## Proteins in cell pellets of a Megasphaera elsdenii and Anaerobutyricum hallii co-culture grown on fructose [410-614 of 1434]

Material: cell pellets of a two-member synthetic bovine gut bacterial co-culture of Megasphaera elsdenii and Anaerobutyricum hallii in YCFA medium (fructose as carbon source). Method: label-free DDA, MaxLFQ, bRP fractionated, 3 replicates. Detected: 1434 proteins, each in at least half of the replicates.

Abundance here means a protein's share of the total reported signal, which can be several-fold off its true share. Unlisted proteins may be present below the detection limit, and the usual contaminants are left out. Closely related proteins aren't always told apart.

WP_014016681.1 (amidohydrolase): 320 ppm; CS4B02G069300.1: 320 ppm; AVO74422.1 (50S ribosomal protein L3): 320 ppm; AVO73832.1 (bifunctional 3,4-dihydroxy-2-butanone-4-phosphate synthase/GTP cyclohydrolase II): 320 ppm; AVO75341.1 (glycosyltransferase family 8 protein): 320 ppm; AVO73908.1 (tRNA (guanosine(46)-N7)-methyltransferase TrmB): 310 ppm; AVO75178.1 (GatB/YqeY domain-containing protein): 310 ppm; WP_021907830.1 (50S ribosomal protein L22): 310 ppm; WP_014015942.1 (methyltransferase domain-containing protein): 310 ppm; AVO74839.1 (hypothetical protein C6362_07780): 310 ppm; AVO74957.1 (thioether cross-link-forming SCIFF peptide maturase): 300 ppm; SHH40870.1 (recombination protein RecA) from Butyrivibrio fibrisolvens: 300 ppm; WP_096241122.1 (NAD(P)/FAD-dependent oxidoreductase) from Anaerobutyricum hallii: 300 ppm; WP_014015032.1 (HAD family hydrolase): 300 ppm; AVO74449.1 (30S ribosomal protein S11): 300 ppm; WP_096241110.1 (rod shape-determining protein): 300 ppm; WP_096240224.1 (GGGtGRT protein): 300 ppm; AVO73918.1 (ATP phosphoribosyltransferase regulatory subunit): 300 ppm; AVO74790.1 (D-alanine--D-alanine ligase): 300 ppm; AVO73959.1 (shikimate kinase): 300 ppm; WP_021908150.1 (glycerol dehydrogenase): 300 ppm, found in 2 of 3; WP_021908062.1 (50S ribosomal protein L17): 290 ppm, found in 2 of 3; AVO75462.1 (amino acid permease): 290 ppm; AVO74603.1 (3-deoxy-7-phosphoheptulonate synthase): 290 ppm; AVO75230.1 (gluconate permease): 290 ppm; AVO73645.1 (peptidase T): 290 ppm; AVO74651.1 (hypothetical protein C6362_06760): 290 ppm.
AVO74594.1 (homoserine dehydrogenase): 290 ppm; AVO73683.1 (CBS domain-containing protein): 290 ppm; WP_021907062.1 (iron-containing alcohol dehydrogenase): 290 ppm; AVO74917.1 (30S ribosomal protein S9): 290 ppm, found in 2 of 3; AVO75615.1 (UDP-N-acetylmuramoyl-L-alanyl-D-glutamate--2,6-diaminopimelate ligase): 280 ppm; AVO75387.1 (cyclase family protein): 280 ppm; AVO75480.1 (exopolyphosphatase): 280 ppm; AVO74379.1 (bifunctional hydroxymethylpyrimidine kinase/phosphomethylpyrimidine kinase): 280 ppm; WP_096239531.1 (PTS mannose/fructose/sorbose transporter family subunit IID) from Anaerobutyricum hallii: 280 ppm; AVO73614.1 (ATP-dependent Clp protease ATP-binding subunit): 280 ppm; AVO74427.1 (50S ribosomal protein L22): 280 ppm; AVO75026.1 (glutamate-5-semialdehyde dehydrogenase): 280 ppm; AVO74345.1 (LacI family transcriptional regulator): 280 ppm; AVO74446.1 (translation initiation factor IF-1): 280 ppm; AVO75219.1 (amino acid ABC transporter permease): 280 ppm; AVO75436.1 (phosphoribosylamine--glycine ligase): 280 ppm; AVO74055.1 (alpha-glucosidase): 280 ppm; AVO75345.1 (Hsp33 family molecular chaperone HslO): 280 ppm; AVO75055.1 (transcriptional repressor): 280 ppm; AVO73788.1 (argininosuccinate lyase): 280 ppm; AVO74444.1 (type I methionyl aminopeptidase): 280 ppm; AVO74955.1 (hypothetical protein C6362_08460): 280 ppm; AVO74515.1 (L-sorbose 1-phosphate reductase): 280 ppm; AVO73871.1 (RNase adapter RapZ): 270 ppm; WP_096239362.1 (trigger factor) from Anaerobutyricum hallii: 270 ppm; WP_005350505.1 (BMC domain-containing protein): 270 ppm; AVO73791.1 (flavodoxin): 270 ppm.
WP_021907832.1 (50S ribosomal protein L16): 270 ppm; AVO74050.1 (hypothetical protein C6362_03295): 270 ppm; AVO75233.1 (dihydroorotate dehydrogenase): 270 ppm; WP_021908208.1 (4Fe-4S dicluster domain-containing protein) from Anaerobutyricum hallii: 270 ppm; WP_044922584.1 (50S ribosomal protein L24): 270 ppm, found in 2 of 3; AVO74885.1 (nickel-dependent lactate racemase): 270 ppm; AVO74459.1 (capsular biosynthesis protein): 270 ppm; AVO74662.1 (50S ribosomal protein L20): 270 ppm; AVO75476.1 (oxidoreductase): 270 ppm; AVO74421.1 (30S ribosomal protein S10): 270 ppm; WP_096238992.1 (SPFH/Band 7/PHB domain protein): 270 ppm; AVO74666.1 (PDZ domain-containing protein): 260 ppm; AVO74278.1 (molybdenum cofactor biosynthesis protein): 260 ppm; AVO74787.1 (UDP-N-acetylmuramoyl-L-alanine--D-glutamate ligase): 260 ppm; AVO73785.1 (acyl-ACP--UDP-N-acetylglucosamine O-acyltransferase): 260 ppm; WP_014015345.1 (AAA family ATPase): 260 ppm; AVO75327.1 (23S rRNA (adenine(2503)-C(2))-methyltransferase RlmN): 260 ppm; AVO75291.1 (flavodoxin-dependent (E)-4-hydroxy-3-methylbut-2-enyl-diphosphate synthase): 260 ppm; AVO73509.1 (hypothetical protein C6362_00250): 260 ppm, found in 2 of 3; AVO75241.1 (RNA polymerase sigma factor RpoD): 260 ppm; AVO74316.1 (carbon starvation protein A): 260 ppm; AVO74111.1 (nitrogen fixation protein NifH): 260 ppm; AVO73508.1 (heavy metal translocating P-type ATPase): 260 ppm, found in 2 of 3; AVO74564.1 (toxic anion resistance protein): 260 ppm; AVO75023.1: 260 ppm; WP_005347562.1 (DUF1667 domain-containing protein): 260 ppm, found in 2 of 3; AVO74165.1 (DNA polymerase III subunit beta): 260 ppm.
AVO75326.1 (16S rRNA (cytosine(967)-C(5))-methyltransferase RsmB): 260 ppm; AVO74941.1 (glycerophosphodiester phosphodiesterase): 260 ppm; AVO74171.1 (protein jag): 250 ppm; WP_096241700.1 (DNA-directed RNA polymerase subunit beta): 250 ppm; AVO75221.1 (glutamate-1-semialdehyde-2,1-aminomutase): 250 ppm; CS5B02G496000.1: 250 ppm; WP_005344625.1 (30S ribosomal protein S4): 250 ppm; AVO74660.1 (translation initiation factor IF-3): 250 ppm; WP_096241194.1 (pyruvate kinase) from Anaerobutyricum hallii: 250 ppm; AVO74597.1 (valine--tRNA ligase): 250 ppm; AVO73952.1 (amidohydrolase): 250 ppm; AVO73514.1 (histidine triad nucleotide-binding protein): 250 ppm; AVO73603.1 (type III-A CRISPR-associated protein Csm2): 250 ppm; WP_014016474.1 (methylenetetrahydrofolate--tRNA-(uracil(54)-C(5))-methyltransferase (FADH(2)-oxidizing) TrmFO): 250 ppm; AVO74870.1 (protein translocase subunit SecF): 250 ppm; WP_014015846.1 (phosphate acetyltransferase): 250 ppm; AVO74998.1 (Nif3-like dinuclear metal center hexameric protein): 240 ppm; WP_096240742.1 (phosphoenolpyruvate--protein phosphotransferase) from Anaerobutyricum hallii: 240 ppm, found in 2 of 3; AVO75223.1 (porphobilinogen synthase): 240 ppm; WP_096238955.1 (butyryl-CoA:acetate CoA-transferase) from Anaerobutyricum hallii: 240 ppm, found in 2 of 3; AVO74578.1 (rRNA pseudouridine synthase): 240 ppm; AVO75051.1 (bifunctional (p)ppGpp synthetase/guanosine-3',5'-bis(diphosphate) 3'-pyrophosphohydrolase): 240 ppm; WP_005344640.1 (30S ribosomal protein S9) from Anaerobutyricum hallii: 240 ppm; AVO75235.1 (methionine ABC transporter ATP-binding protein): 240 ppm; CS4A02G189200.1: 240 ppm; WP_005348434.1 (HU family DNA-binding protein): 240 ppm, found in 2 of 3; AVO74161.1 (DNA topoisomerase (ATP-hydrolyzing) subunit B): 240 ppm.
AVO75232.1 (dihydroorotate dehydrogenase electron transfer subunit): 230 ppm; AVO73787.1 (UDP-3-O-[3-hydroxymyristoyl] N-acetylglucosamine deacetylase): 230 ppm; AVO74543.1 (phosphoglycerate dehydrogenase): 230 ppm; AVO75199.1 (hypothetical protein C6362_09745): 230 ppm; AVO73845.1 (arginine--tRNA ligase): 230 ppm; AVO74940.1 (NADP-dependent malic enzyme): 230 ppm; AVO75324.1 (peptide deformylase): 230 ppm; AVO75229.1 (phosphogluconate dehydrogenase (NADP(+)-dependent, decarboxylating)): 230 ppm; AVO73735.1 (flavodoxin): 230 ppm; AVO74155.1 (citrate synthase): 230 ppm; AVO73776.1 (lipid A biosynthesis acyltransferase): 230 ppm; AVO74756.1 (acetolactate synthase large subunit): 230 ppm; WP_096239467.1 (NADP-specific glutamate dehydrogenase) from Anaerobutyricum hallii: 230 ppm, found in 2 of 3; AVO75180.1 (hypothetical protein C6362_09650): 230 ppm; AVO75003.1 (bifunctional ADP-dependent NAD(P)H-hydrate dehydratase/NAD(P)H-hydrate epimerase): 230 ppm; WP_005347560.1 (FAD-dependent oxidoreductase): 230 ppm; WP_021906390.1 (SDR family oxidoreductase): 230 ppm; AVO73855.1 (aldehyde oxidase): 230 ppm; AVO74939.1 (aldehyde dehydrogenase family protein): 230 ppm; AVO73615.1 (ATP--guanido phosphotransferase): 230 ppm; AVO75062.1 (dihydrolipoamide dehydrogenase): 220 ppm; AVO73877.1 (YggS family pyridoxal phosphate-dependent enzyme): 220 ppm; AVO73766.1 (ketoacyl-ACP synthase III): 220 ppm; AVO73926.1 (hypothetical protein C6362_02595): 220 ppm; AVO73559.1 (PLP-dependent aminotransferase family protein): 220 ppm; AVO74326.1 (NAD(P)/FAD-dependent oxidoreductase): 220 ppm; AVO74012.1 (iron-containing alcohol dehydrogenase): 220 ppm.
AVO73644.1 (peptidase C1): 220 ppm; AVO74845.1 (nucleoside kinase): 220 ppm; SHH83935.1 (pyruvate phosphate dikinase) from Butyrivibrio fibrisolvens: 220 ppm, found in 2 of 3; AVO75266.1 (NADP-specific glutamate dehydrogenase): 220 ppm; AVO74806.1 (ATP-dependent Clp endopeptidase, proteolytic subunit ClpP): 220 ppm; AVO74695.1 (DUF4041 domain-containing protein): 220 ppm; AVO74054.1 (HAD family phosphatase): 220 ppm; WP_021907265.1 (aspartate-semialdehyde dehydrogenase): 210 ppm; WP_096241399.1 (6,7-dimethyl-8-ribityllumazine synthase) from Anaerobutyricum hallii: 210 ppm, found in 2 of 3; WP_021906781.1 (AbrB/MazE/SpoVT family DNA-binding domain-containing protein): 210 ppm; AVO73826.1 (hypoxanthine phosphoribosyltransferase): 210 ppm; AVO74541.1 (adenosylcobalamin-dependent ribonucleoside-diphosphate reductase): 210 ppm; AVO74202.1 (hypothetical protein C6362_04190): 210 ppm; AVO74768.1 (DNA-binding response regulator): 210 ppm; AVO74064.1 (stage 0 sporulation family protein): 210 ppm; AVO73483.1 (UDP-N-acetylmuramate dehydrogenase): 210 ppm; WP_005347537.1 (50S ribosomal protein L14): 210 ppm, found in 2 of 3; AVO74571.1 (30S ribosomal protein S12 methylthiotransferase RimO): 210 ppm; AVO74431.1 (30S ribosomal protein S17): 210 ppm; AVO75313.1 (type I-F CRISPR-associated protein Csy3): 210 ppm; WP_005347536.1 (30S ribosomal protein S17) from Anaerobutyricum hallii: 200 ppm, found in 2 of 3; AVO73857.1 (carbon monoxide dehydrogenase): 200 ppm; WP_096241393.1 (F0F1 ATP synthase subunit alpha): 200 ppm; WP_014015659.1 (NADH:flavin oxidoreductase): 200 ppm; CCC74295.1 (peptide chain release factor 2): 200 ppm; AVO75004.1 (MBL fold metallo-hydrolase): 200 ppm; AVO74547.1 (UDP-N-acetylglucosamine 1-carboxyvinyltransferase): 200 ppm.
AVO73525.1 (carbohydrate kinase): 200 ppm; AVO75108.1 (UTP--glucose-1-phosphate uridylyltransferase): 200 ppm; AVO74498.1 (ornithine decarboxylase): 200 ppm; AVO73731.1 (putative hydroxymethylpyrimidine transporter CytX): 200 ppm, found in 2 of 3; AVO75118.1 (1,4-alpha-glucan branching protein GlgB): 200 ppm; AVO75434.1 (class II fumarate hydratase): 200 ppm; AVO74674.1 (16S rRNA processing protein RimM): 200 ppm; AVO74916.1 (50S ribosomal protein L13): 200 ppm; AVO73567.1 (transcription termination/antitermination protein NusA): 200 ppm; AVO75523.1 (rod shape-determining protein): 200 ppm; AVO73728.1 (CoA transferase subunit A): 200 ppm; WP_096240487.1 (NADPH-dependent glutamate synthase) from Anaerobutyricum hallii: 200 ppm; AVO74115.1 (hydrogenase formation protein HypD): 200 ppm; AVO74905.1 (50S ribosomal protein L31): 200 ppm; CS3D02G053400.1: 190 ppm; AVO74120.1 (nitrogen fixation protein NifH): 190 ppm; AVO75425.1 (hypothetical protein C6362_10990): 190 ppm; AVO73617.1 (CtsR family transcriptional regulator): 190 ppm; AVO75321.1 (hypothetical protein C6362_10405): 190 ppm; AVO74987.1: 190 ppm; WP_014016692.1 (glycosyltransferase): 190 ppm; AVO73927.1 (Appr-1-p processing protein): 190 ppm; AVO74198.1 (sporulation protein): 190 ppm; AVO75119.1 (glycogen synthase GlgA): 190 ppm; AVO74760.1 (NADPH-dependent 7-cyano-7-deazaguanine reductase QueF): 190 ppm; AVO74110.1 ([FeFe] hydrogenase H-cluster maturation GTPase HydF): 180 ppm; WP_014015838.1 (DUF47 family protein): 180 ppm.
AVO74172.1 (tRNA uridine-5-carboxymethylaminomethyl(34) synthesis GTPase MnmE): 180 ppm; AVO74458.1 (chain-length determining protein): 180 ppm; AVO74484.1 (orotidine-5'-phosphate decarboxylase): 180 ppm; AVO73917.1 (ATP phosphoribosyltransferase): 180 ppm; AVO73975.1 (ADP-ribosylglycohydrolase family protein): 180 ppm; WP_005349454.1 (glucose-1-phosphate adenylyltransferase) from Anaerobutyricum hallii: 180 ppm; AVO74308.1 (DUF445 domain-containing protein): 180 ppm; CS3A02G107800.1: 180 ppm; CS2B02G340300.1: 180 ppm; AVO74593.1 (ACT domain-containing protein): 180 ppm; AVO75258.1 (zinc metalloprotease HtpX): 180 ppm; WP_022170698.1 (ribose-phosphate pyrophosphokinase) from Anaerobutyricum hallii: 180 ppm; AVO74128.1 (hypothetical protein C6362_03800): 180 ppm; AVO73862.1 (TatD family deoxyribonuclease): 180 ppm; WP_096241299.1 (BMC domain-containing protein) from Anaerobutyricum hallii: 180 ppm; AVO74871.1 (sulfurtransferase-like selenium metabolism protein YedF): 180 ppm.